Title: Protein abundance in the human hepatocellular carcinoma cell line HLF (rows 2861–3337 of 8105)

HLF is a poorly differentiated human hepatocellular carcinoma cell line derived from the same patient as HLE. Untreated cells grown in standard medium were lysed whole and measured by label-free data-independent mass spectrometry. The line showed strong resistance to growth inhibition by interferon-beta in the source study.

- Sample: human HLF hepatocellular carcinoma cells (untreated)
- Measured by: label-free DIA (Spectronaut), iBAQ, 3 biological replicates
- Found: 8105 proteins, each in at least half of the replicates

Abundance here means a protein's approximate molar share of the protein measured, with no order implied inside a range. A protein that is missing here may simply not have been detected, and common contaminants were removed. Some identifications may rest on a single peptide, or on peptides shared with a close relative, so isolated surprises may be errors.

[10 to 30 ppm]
- AACS, Acetoacetyl-CoA synthetase
- AAGAB, Alpha- and gamma-adaptin-binding protein p34
- AAK1, AP2-associated protein kinase 1
- ABCF3, ATP-binding cassette sub-family F member 3
- ABHD10, Palmitoyl-protein thioesterase ABHD10, mitochondrial
- ABR, Active breakpoint cluster region-related protein
- ACAD9, Complex I assembly factor ACAD9, mitochondrial
- ACBD6, Acyl-CoA-binding domain-containing protein 6
- ACP2, Lysosomal acid phosphatase
- ADAM10, Disintegrin and metalloproteinase domain-containing protein 10
- ADNP, Activity-dependent neuroprotector homeobox protein
- AGTRAP, Type-1 angiotensin II receptor-associated protein
- AJUBA, LIM domain-containing protein ajuba
- AK5, Adenylate kinase isoenzyme 5
- AKAP8L, A-kinase anchor protein 8-like
- ALDH1L1, Cytosolic 10-formyltetrahydrofolate dehydrogenase
- ALG1, Chitobiosyldiphosphodolichol beta-mannosyltransferase
- APIP, Methylthioribulose-1-phosphate dehydratase
- APOBEC3F, DNA dC->dU-editing enzyme APOBEC-3F
- APOE, Apolipoprotein E
- APPL1, DCC-interacting protein 13-alpha
- ARHGAP35, Rho GTPase-activating protein 35
- ARHGEF12, Rho guanine nucleotide exchange factor 12
- ARID1A, AT-rich interactive domain-containing protein 1A
- ARL6IP6, ADP-ribosylation factor-like protein 6-interacting protein 6
- ARMC1, Armadillo repeat-containing protein 1
- ARMC10, Armadillo repeat-containing protein 10
- ARMCX3, Armadillo repeat-containing X-linked protein 3
- ARMT1, Damage-control phosphatase ARMT1
- ASAH1, Acid ceramidase
- ATAD1, Outer mitochondrial transmembrane helix translocase
- ATAD3B, ATPase family AAA domain-containing protein 3B
- ATG101, Autophagy-related protein 101
- ATL2, Atlastin-2
- ATP11B, Phospholipid-transporting ATPase IF
- ATP2B1, Plasma membrane calcium-transporting ATPase 1
- ATP5IF1, ATPase inhibitor, mitochondrial
- ATXN2, Ataxin-2
- AURKA, Aurora kinase A
- AXL, Tyrosine-protein kinase receptor UFO
- BABAM2, BRISC and BRCA1-A complex member 2
- BAIAP2, BAR/IMD domain-containing adapter protein 2
- BAIAP2L1, BAR/IMD domain-containing adapter protein 2-like 1
- BAZ1B, Tyrosine-protein kinase BAZ1B
- BCKDHA, 2-oxoisovalerate dehydrogenase subunit alpha, mitochondrial
- BCL2L1, Bcl-2-like protein 1
- BCS1L, Mitochondrial chaperone BCS1
- BLOC1S1, Biogenesis of lysosome-related organelles complex 1 subunit 1
- BLOC1S3, Biogenesis of lysosome-related organelles complex 1 subunit 3
- BMS1, Ribosome biogenesis protein BMS1 homolog
- BOD1, Biorientation of chromosomes in cell division protein 1
- BRD4, Bromodomain-containing protein 4
- BROX, BRO1 domain-containing protein BROX
- BRPF3, Bromodomain and PHD finger-containing protein 3
- C19orf53, Leydig cell tumor 10 kDa protein homolog
- C5orf24, UPF0461 protein C5orf24
- CAB39, Calcium-binding protein 39
- CBL, E3 ubiquitin-protein ligase CBL
- CBR4, 3-oxoacyl-[acyl-carrier-protein] reductase
- CBX8, Chromobox protein homolog 8
- CCDC134, Coiled-coil domain-containing protein 134
- CCDC166, Coiled-coil domain-containing protein 166
- CCDC43, Coiled-coil domain-containing protein 43
- CCDC59, Thyroid transcription factor 1-associated protein 26
- CCNK, Cyclin-K
- CD47, Leukocyte surface antigen CD47
- CDC20, Cell division cycle protein 20 homolog
- CDC42SE2, CDC42 small effector protein 2
- CDCA5, Sororin
- CDH2, Cadherin-2
- CDK7, Cyclin-dependent kinase 7
- CDK9, Cyclin-dependent kinase 9
- CEP131, Centrosomal protein of 131 kDa
- CEP170, Centrosomal protein of 170 kDa
- CEPT1, Choline/ethanolaminephosphotransferase 1
- CFDP1, Craniofacial development protein 1
- CGN, Cingulin
- CHCHD1, Small ribosomal subunit protein mS37
- CHD1L, Chromodomain-helicase-DNA-binding protein 1-like
- CHMP4C, Charged multivesicular body protein 4c
- CHMP7, Charged multivesicular body protein 7
- CHTF18, Chromosome transmission fidelity protein 18 homolog
- CHUK, Inhibitor of nuclear factor kappa-B kinase subunit alpha
- CLCC1, Chloride channel CLIC-like protein 1
- CLP1, Polyribonucleotide 5'-hydroxyl-kinase Clp1
- CLPB, Mitochondrial disaggregase
- CLU, Clusterin
- CMBL, Carboxymethylenebutenolidase homolog
- CNIH4, Protein cornichon homolog 4
- CNOT2, CCR4-NOT transcription complex subunit 2
- COIL, Coilin
- COX7C, Cytochrome c oxidase subunit 7C, mitochondrial
- CPNE8, Copine-8
- CPPED1, Serine/threonine-protein phosphatase CPPED1
- CPSF1, Cleavage and polyadenylation specificity factor subunit 1
- CPSF2, Cleavage and polyadenylation specificity factor subunit 2
- CPSF4, Cleavage and polyadenylation specificity factor subunit 4
- CRLF3, Cytokine receptor-like factor 3
- CST3, Cystatin-C
- CTPS2, CTP synthase 2
- CTR9, RNA polymerase-associated protein CTR9 homolog
- CUL5, Cullin-5
- CUSTOS, Protein CUSTOS
- CWC22, Pre-mRNA-splicing factor CWC22 homolog
- CWC27, Spliceosome-associated protein CWC27 homolog
- CYRIB, CYFIP-related Rac1 interactor B
- DAB2, Disabled homolog 2
- DAGLB, Diacylglycerol lipase-beta
- DCAF16, DDB1- and CUL4-associated factor 16
- DCAF4L2, DDB1- and CUL4-associated factor 4-like protein 2
- DCUN1D1, DCN1-like protein 1
- DDB2, DNA damage-binding protein 2
- DDX20, Probable ATP-dependent RNA helicase DDX20
- DECR2, Peroxisomal 2,4-dienoyl-CoA reductase [(3E)-enoyl-CoA-producing]
- DERL1, Derlin-1
- DHODH, Dihydroorotate dehydrogenase (quinone), mitochondrial
- DHPS, Deoxyhypusine synthase
- DHX29, ATP-dependent RNA helicase DHX29
- DHX37, Probable ATP-dependent RNA helicase DHX37
- DHX38, Pre-mRNA-splicing factor ATP-dependent RNA helicase PRP16
- DLG1, Disks large homolog 1
- DMAC1, Distal membrane-arm assembly complex protein 1
- DNAJB12, DnaJ homolog subfamily B member 12
- DNAJB6, DnaJ homolog subfamily B member 6
- DOHH, Deoxyhypusine hydroxylase
- DPYSL4, Dihydropyrimidinase-related protein 4
- DSN1, Kinetochore-associated protein DSN1 homolog
- EARS2, Nondiscriminating glutamyl-tRNA synthetase EARS2, mitochondrial
- EED, Polycomb protein EED
- EIF2D, Eukaryotic translation initiation factor 2D
- EIF4G3, Eukaryotic translation initiation factor 4 gamma 3
- EIPR1, EARP and GARP complex-interacting protein 1
- ELOF1, Transcription elongation factor 1 homolog
- ELP1, Elongator complex protein 1
- EMC8, ER membrane protein complex subunit 8
- EML1, Echinoderm microtubule-associated protein-like 1
- ENDOD1, Endonuclease domain-containing 1 protein
- EPHB2, Ephrin type-B receptor 2
- EPN2, Epsin-2
- EPS15, Epidermal growth factor receptor substrate 15
- ERCC6L, DNA excision repair protein ERCC-6-like
- ERGIC3, Endoplasmic reticulum-Golgi intermediate compartment protein 3
- ERI1, 3'-5' exoribonuclease 1
- ESF1, ESF1 homolog
- ESYT2, Extended synaptotagmin-2
- ETFDH, Electron transfer flavoprotein-ubiquinone oxidoreductase, mitochondrial
- EXOC3, Exocyst complex component 3
- EXOSC9, Exosome complex component RRP45
- FAH, Fumarylacetoacetase
- FAR1, Fatty acyl-CoA reductase 1
- FBXL18, F-box/LRR-repeat protein 18
- FBXO11, F-box only protein 11
- FBXO22, F-box only protein 22
- FBXO4, F-box only protein 4
- FITM2, Acyl-coenzyme A diphosphatase FITM2
- FN3K, Fructosamine-3-kinase
- FTH1, Ferritin heavy chain
- FTL, Ferritin light chain
- GABARAP, Gamma-aminobutyric acid receptor-associated protein
- GABPA, GA-binding protein alpha chain
- GATC, Glutamyl-tRNA(Gln) amidotransferase subunit C, mitochondrial
- GBP1, Guanylate-binding protein 1
- GCA, Grancalcin
- GCDH, Glutaryl-CoA dehydrogenase, mitochondrial
- GCFC2, Intron Large complex component GCFC2
- GFER, FAD-linked sulfhydryl oxidase ALR
- GHITM, Growth hormone-inducible transmembrane protein
- GID8, Glucose-induced degradation protein 8 homolog
- GIT1, ARF GTPase-activating protein GIT1
- GJA1, Gap junction alpha-1 protein
- GLRX5, Glutaredoxin-related protein 5, mitochondrial
- GOLGA2, Golgin subfamily A member 2
- GOLGA3, Golgin subfamily A member 3
- GOLGA7, Golgin subfamily A member 7
- GOLPH3, Golgi phosphoprotein 3
- GOPC, Golgi-associated PDZ and coiled-coil motif-containing protein
- GPAA1, GPI-anchor transamidase component GPAA1
- GPATCH4, G patch domain-containing protein 4
- GPHN, Gephyrin
- GRIPAP1, GRIP1-associated protein 1
- GSK3A, Glycogen synthase kinase-3 alpha
- GSKIP, GSK3B-interacting protein
- GSPT2, Eukaryotic peptide chain release factor GTP-binding subunit ERF3B
- GSTM2, Glutathione S-transferase Mu 2
- GTF3C3, General transcription factor 3C polypeptide 3
- GUK1, Guanylate kinase
- GYG1, Glycogenin-1
- HABP4, Intracellular hyaluronan-binding protein 4
- HAGH, Hydroxyacylglutathione hydrolase, mitochondrial
- HEATR1, HEAT repeat-containing protein 1
- HEXA, Beta-hexosaminidase subunit alpha
- HIF1AN, Hypoxia-inducible factor 1-alpha inhibitor
- HKDC1, Hexokinase HKDC1
- HLA-C, HLA class I histocompatibility antigen, C alpha chain
- HMGCL, Hydroxymethylglutaryl-CoA lyase, mitochondrial
- HNRNPLL, Heterogeneous nuclear ribonucleoprotein L-like
- HOOK3, Protein Hook homolog 3
- HRAS, GTPase HRas
- HS2ST1, Heparan sulfate 2-O-sulfotransferase 1
- HSPA14, Heat shock 70 kDa protein 14
- IBA57, Iron-sulfur cluster assembly factor IBA57, mitochondrial
- IFT81, Intraflagellar transport protein 81 homolog
- IGFBP3, Insulin-like growth factor-binding protein 3
- ILVBL, 2-hydroxyacyl-CoA lyase 2
- IRAG2, Inositol 1,4,5-triphosphate receptor associated 2
- IRF2BPL, Probable E3 ubiquitin-protein ligase IRF2BPL
- IRF3, Interferon regulatory factor 3
- ISCU, Iron-sulfur cluster assembly enzyme ISCU
- ITGA6, Integrin alpha-6
- IWS1, Protein IWS1 homolog
- JAK1, Tyrosine-protein kinase JAK1
- KANK2, KN motif and ankyrin repeat domain-containing protein 2
- KCMF1, E3 ubiquitin-protein ligase KCMF1
- KCTD5, BTB/POZ domain-containing protein KCTD5
- KIF22, Kinesin-like protein KIF22
- KNSTRN, Small kinetochore-associated protein
- KTI12, Protein KTI12 homolog
- L3HYPDH, Trans-3-hydroxy-L-proline dehydratase
- LAMTOR3, Ragulator complex protein LAMTOR3
- LANCL2, LanC-like protein 2
- LARP7, La-related protein 7
- LIG3, DNA ligase 3
- LMAN2L, VIP36-like protein
- LNPK, Endoplasmic reticulum junction formation protein lunapark
- LOXL2, Lysyl oxidase homolog 2
- LRRFIP2, Leucine-rich repeat flightless-interacting protein 2
- LRWD1, Leucine-rich repeat and WD repeat-containing protein 1
- LUZP1, Leucine zipper protein 1
- LYPLAL1, Lysophospholipase-like protein 1
- MAGOH, Protein mago nashi homolog
- MAK16, Protein MAK16 homolog
- MAN1A1, Mannosyl-oligosaccharide 1,2-alpha-mannosidase IA
- MAP4K4, Mitogen-activated protein kinase kinase kinase kinase 4
- MBD3, Methyl-CpG-binding domain protein 3
- MBLAC2, Acyl-coenzyme A thioesterase MBLAC2
- ME1, NADP-dependent malic enzyme
- MED15, Mediator of RNA polymerase II transcription subunit 15
- MED18, Mediator of RNA polymerase II transcription subunit 18
- METTL14, N(6)-adenosine-methyltransferase non-catalytic subunit METTL14
- METTL26, Methyltransferase-like 26
- METTL3, N(6)-adenosine-methyltransferase catalytic subunit METTL3
- MFF, Mitochondrial fission factor
- MGAT1, Alpha-1,3-mannosyl-glycoprotein 2-beta-N-acetylglucosaminyltransferase
- MICAL1, [F-actin]-monooxygenase MICAL1
- MICALL1, MICAL-like protein 1
- MICOS10, MICOS complex subunit MIC10
- MLKL, Mixed lineage kinase domain-like protein
- MMAB, Corrinoid adenosyltransferase MMAB
- MMS19, MMS19 nucleotide excision repair protein homolog
- MOB1A, MOB kinase activator 1A
- MOB2, MOB kinase activator 2
- MPI, Mannose-6-phosphate isomerase
- MRGBP, MRG/MORF4L-binding protein
- MRI1, Methylthioribose-1-phosphate isomerase
- MRM3, rRNA methyltransferase 3, mitochondrial
- MRPL10, Large ribosomal subunit protein uL10m
- MRPL20, Large ribosomal subunit protein bL20m
- MRPL3, Large ribosomal subunit protein uL3m
- MRPL34, Large ribosomal subunit protein bL34m
- MRPL57, Large ribosomal subunit protein mL63
- MRPS14, Small ribosomal subunit protein uS14m
- MRPS24, Small ribosomal subunit protein uS3m
- MRPS31, Small ribosomal subunit protein mS31
- MRPS5, Small ribosomal subunit protein uS5m
- MSI2, RNA-binding protein Musashi homolog 2
- MSTO1, Protein misato homolog 1
- MT-ND4, NADH-ubiquinone oxidoreductase chain 4
- MTCH1, Mitochondrial carrier homolog 1
- MTCL1, Microtubule cross-linking factor 1
- MTFR1L, Mitochondrial fission regulator 1-like
- MTHFD1L, Monofunctional C1-tetrahydrofolate synthase, mitochondrial
- MTHFS, 5-formyltetrahydrofolate cyclo-ligase
- MTIF2, Translation initiation factor IF-2, mitochondrial
- MTX1, Metaxin-1
- MTX2, Metaxin-2
- MYO1E, Unconventional myosin-Ie
- MYO6, Unconventional myosin-VI
- MZT2B, Mitotic-spindle organizing protein 2B
- NACC1, Nucleus accumbens-associated protein 1
- NCAPG, Condensin complex subunit 3
- NCBP3, Nuclear cap-binding protein subunit 3
- NDUFA3, NADH dehydrogenase [ubiquinone] 1 alpha subcomplex subunit 3
- NDUFB7, NADH dehydrogenase [ubiquinone] 1 beta subcomplex subunit 7
- NDUFS4, NADH dehydrogenase [ubiquinone] iron-sulfur protein 4, mitochondrial
- NEDD4L, E3 ubiquitin-protein ligase NEDD4-like
- NELFB, Negative elongation factor B
- NELFCD, Negative elongation factor C/D
- NF2, Merlin
- NIPSNAP3A, Protein NipSnap homolog 3A
- NOL11, Nucleolar protein 11
- NR3C1, Glucocorticoid receptor
- NRF1, Nuclear respiratory factor 1
- NSUN5, 28S rRNA (cytosine-C(5))-methyltransferase
- NT5C3A, Cytosolic 5'-nucleotidase 3A
- NT5E, 5'-nucleotidase
- NUCKS1, Nuclear ubiquitous casein and cyclin-dependent kinase substrate 1
- NUDCD3, NudC domain-containing protein 3
- NUDT16L1, Tudor-interacting repair regulator protein
- NUDT4, Diphosphoinositol polyphosphate phosphohydrolase 2
- NUMB, Protein numb homolog
- NXT1, NTF2-related export protein 1
- OARD1, ADP-ribose glycohydrolase OARD1
- OAS3, 2'-5'-oligoadenylate synthase 3
- OPA1, Dynamin-like GTPase OPA1, mitochondrial
- ORC4, Origin recognition complex subunit 4
- OXCT1, Succinyl-CoA:3-ketoacid coenzyme A transferase 1, mitochondrial
- PACSIN3, Protein kinase C and casein kinase substrate in neurons protein 3
- PAPOLA, Poly(A) polymerase alpha
- PARN, Poly(A)-specific ribonuclease PARN
- PARP4, Protein mono-ADP-ribosyltransferase PARP4
- PATL1, Protein PAT1 homolog 1
- PBXIP1, Pre-B-cell leukemia transcription factor-interacting protein 1
- PDF, Peptide deformylase, mitochondrial
- PDPR, Pyruvate dehydrogenase phosphatase regulatory subunit, mitochondrial
- PDZD11, PDZ domain-containing protein 11
- PEG10, Retrotransposon-derived protein PEG10
- PEX14, Peroxisomal membrane protein PEX14
- PFKFB3, 6-phosphofructo-2-kinase/fructose-2,6-bisphosphatase 3
- PHF6, PHD finger protein 6
- PIGK, GPI-anchor transamidase
- PIP5K1A, Phosphatidylinositol 4-phosphate 5-kinase type-1 alpha
- PITPNA, Phosphatidylinositol transfer protein alpha isoform
- PLBD2, Putative phospholipase B-like 2
- PLCB3, 1-phosphatidylinositol 4,5-bisphosphate phosphodiesterase beta-3
- PLCB4, 1-phosphatidylinositol 4,5-bisphosphate phosphodiesterase beta-4
- PLIN2, Perilipin-2
- PLK1, Serine/threonine-protein kinase PLK1
- PML, Protein PML
- POGLUT1, Protein O-glucosyltransferase 1
- POLR3C, DNA-directed RNA polymerase III subunit RPC3
- POLR3G, DNA-directed RNA polymerase III subunit RPC7
- POMP, Proteasome maturation protein
- POP4, Ribonuclease P protein subunit p29
- PPA2, Inorganic pyrophosphatase 2, mitochondrial
- PPIL4, Peptidyl-prolyl cis-trans isomerase-like 4
- PPM1A, Protein phosphatase 1A
- PPP3CB, Serine/threonine-protein phosphatase 2B catalytic subunit beta isoform
- PRIM1, DNA primase small subunit
- PRKCA, Protein kinase C alpha type
- PRKCI, Protein kinase C iota type
- PRSS23, Serine protease 23
- PSMD10, 26S proteasome non-ATPase regulatory subunit 10
- PTP4A1, Protein tyrosine phosphatase type IVA 1
- PTPN23, Tyrosine-protein phosphatase non-receptor type 23
- PVR, Poliovirus receptor
- QRICH1, Transcriptional regulator QRICH1
- RAB12, Ras-related protein Rab-12
- RAB23, Ras-related protein Rab-23
- RAB3B, Ras-related protein Rab-3B
- RAB3GAP1, Rab3 GTPase-activating protein catalytic subunit
- RABGGTA, Geranylgeranyl transferase type-2 subunit alpha
- RABGGTB, Geranylgeranyl transferase type-2 subunit beta
- RAD18, E3 ubiquitin-protein ligase RAD18
- RAD23A, UV excision repair protein RAD23 homolog A
- RAI14, Ankycorbin
- RANBP2, E3 SUMO-protein ligase RanBP2
- RANBP9, Ran-binding protein 9
- RAP2C, Ras-related protein Rap-2c
- RBBP5, Retinoblastoma-binding protein 5
- RBM12B, RNA-binding protein 12B
- RBM26, RNA-binding protein 26
- RBM27, RNA-binding protein 27
- RBM38, RNA-binding protein 38
- RCC1L, RCC1-like G exchanging factor-like protein
- RETREG3, Reticulophagy regulator 3
- RGPD8, RANBP2-like and GRIP domain-containing protein 8
- RIOX2, Ribosomal oxygenase 2
- RIPK1, Receptor-interacting serine/threonine-protein kinase 1
- RIPK2, Receptor-interacting serine/threonine-protein kinase 2
- RMDN1, Regulator of microtubule dynamics protein 1
- RMDN3, Regulator of microtubule dynamics protein 3
- RMI2, RecQ-mediated genome instability protein 2
- RNASEH2B, Ribonuclease H2 subunit B
- RNF181, E3 ubiquitin-protein ligase RNF181
- RNF20, E3 ubiquitin-protein ligase BRE1A
- RNF214, RING finger protein 214
- RNF5, E3 ubiquitin-protein ligase RNF5
- RP2, Protein XRP2
- RPF1, Ribosome production factor 1
- RPIA, Ribose-5-phosphate isomerase
- RPL26L1, Ribosomal protein uL24-like
- RPLP0P6, Putative ribosomal protein uL10-like
- RPP25L, Ribonuclease P protein subunit p25-like protein
- RPP38, Ribonuclease P protein subunit p38
- RRAGB, Ras-related GTP-binding protein B
- RRP7A, Ribosomal RNA-processing protein 7 homolog A
- RSRC2, Arginine/serine-rich coiled-coil protein 2
- RUFY1, RUN and FYVE domain-containing protein 1
- S100A4, Protein S100-A4
- SCAF8, SR-related and CTD-associated factor 8
- SCAMP2, Secretory carrier-associated membrane protein 2
- SCARB2, Lysosome membrane protein 2
- SCRIB, Protein scribble homolog
- SEC14L1, SEC14-like protein 1
- SEC24A, Protein transport protein Sec24A
- SEC24B, Protein transport protein Sec24B
- SEPTIN6, Septin-6
- SEPTIN8, Septin-8
- SH3BP4, SH3 domain-binding protein 4
- SHOC2, Leucine-rich repeat protein SHOC-2
- SHTN1, Shootin-1
- SIGMAR1, Sigma non-opioid intracellular receptor 1
- SIL1, Nucleotide exchange factor SIL1
- SIRPA, Tyrosine-protein phosphatase non-receptor type substrate 1
- SKIC2, Superkiller complex protein 2
- SLAIN2, SLAIN motif-containing protein 2
- SLC16A1, Monocarboxylate transporter 1
- SLC38A2, Sodium-coupled neutral amino acid symporter 2
- SLC4A1AP, Kanadaptin
- SNCA, Alpha-synuclein
- SNX8, Sorting nexin-8
- SOX13, Transcription factor SOX-13
- SPART, Spartin
- SPC25, Kinetochore protein Spc25
- SRRM1, Serine/arginine repetitive matrix protein 1
- SS18, Protein SSXT
- STAMBP, STAM-binding protein
- STX4, Syntaxin-4
- STX8, Syntaxin-8
- STXBP1, Syntaxin-binding protein 1
- STXBP3, Syntaxin-binding protein 3
- SUPT6H, Transcription elongation factor SPT6
- SUPV3L1, ATP-dependent RNA helicase SUPV3L1, mitochondrial
- SURF2, Surfeit locus protein 2
- SYF2, Pre-mRNA-splicing factor SYF2
- SYMPK, Symplekin
- TARS3, Threonine--tRNA ligase 2, cytoplasmic
- TBC1D9B, TBC1 domain family member 9B
- TBCD, Tubulin-specific chaperone D
- TBL2, Transducin beta-like protein 2
- TBPL1, TATA box-binding protein-like 1
- TELO2, Telomere length regulation protein TEL2 homolog
- TEX10, Testis-expressed protein 10
- TFB1M, Dimethyladenosine transferase 1, mitochondrial
- TFIP11, Tuftelin-interacting protein 11
- TGFB1, Transforming growth factor beta-1 proprotein
- THAP11, THAP domain-containing protein 11
- THBS1, Thrombospondin-1
- THOC2, THO complex subunit 2
- THOC7, THO complex subunit 7
- TIMM21, Mitochondrial import inner membrane translocase subunit Tim21
- TJP2, Tight junction protein 2
- TMEM160, Transmembrane protein 160
- TMEM223, Transmembrane protein 223
- TMEM263, Transmembrane protein 263
- TMEM30A, Cell cycle control protein 50A
- TMEM41B, Transmembrane protein 41B
- TMX4, Thioredoxin-related transmembrane protein 4
- TOM1, Target of Myb1 membrane trafficking protein
- TOX4, TOX high mobility group box family member 4
- TRIM21, E3 ubiquitin-protein ligase TRIM21
- TRIP12, E3 ubiquitin-protein ligase TRIP12
- TRMT1, tRNA (guanine(26)-N(2))-dimethyltransferase
- TRNT1, CCA tRNA nucleotidyltransferase 1, mitochondrial
- TSC22D1, TSC22 domain family protein 1
- TST, Thiosulfate sulfurtransferase
- TUBGCP2, Gamma-tubulin complex component 2
- UBE2E1, Ubiquitin-conjugating enzyme E2 E1
- UBE2Q1, Ubiquitin-conjugating enzyme E2 Q1
- UBE3A, Ubiquitin-protein ligase E3A
- UBE4B, Ubiquitin conjugation factor E4 B
- UBR7, Putative E3 ubiquitin-protein ligase UBR7
- UBXN4, UBX domain-containing protein 4
- UNC119B, Protein unc-119 homolog B
- UTP25, U3 small nucleolar RNA-associated protein 25 homolog
- UTP3, Something about silencing protein 10
- VPS26B, Vacuolar protein sorting-associated protein 26B
- VPS33A, Vacuolar protein sorting-associated protein 33A
- VPS36, Vacuolar protein-sorting-associated protein 36
- WDR3, WD repeat-containing protein 3
- WDR44, WD repeat-containing protein 44
- XAB2, Pre-mRNA-splicing factor SYF1
- XPO7, Exportin-7
- XRCC4, DNA repair protein XRCC4
- YY1, Transcriptional repressor protein YY1
- ZCCHC3, Zinc finger CCHC domain-containing protein 3
- ZNHIT2, Zinc finger HIT domain-containing protein 2